## WDR18 (WD repeat-containing protein 18) in Gallus gallus [F1NYU3]

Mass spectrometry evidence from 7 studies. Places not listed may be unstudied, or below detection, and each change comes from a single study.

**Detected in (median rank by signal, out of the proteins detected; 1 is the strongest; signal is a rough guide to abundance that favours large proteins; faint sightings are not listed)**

  chondrogenic micromass culture [no. 1600 of 5900 (1 study)]
  DT40 cells [no. 2000 of 5100 (2 studies, 1700 to 2200)]
  bursa of Fabricius (Gallus gallus with Reticuloendotheliosis virus) [no. 2500 of 5600 (1 study)]
  midbrain [no. 2700 of 5800 (1 study)]
  brain [no. 3000 of 6300 (1 study)]

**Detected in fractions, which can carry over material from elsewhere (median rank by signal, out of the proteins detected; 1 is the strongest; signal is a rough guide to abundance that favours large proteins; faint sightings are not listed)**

  DT40 cells, chromatin [no. 1200 of 4200 (1 study)]

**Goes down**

  day 15 vs day 1 of chondrogenic culture [chondrogenic micromass cultures from chicken embryonic limb bud chondroprogenitor cells]: 1.8x (n=3)

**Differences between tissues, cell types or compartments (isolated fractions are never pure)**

  migrasomes (collagen) vs cell body [Gallus gallus embryo cells]: 1.6x lower (n=3)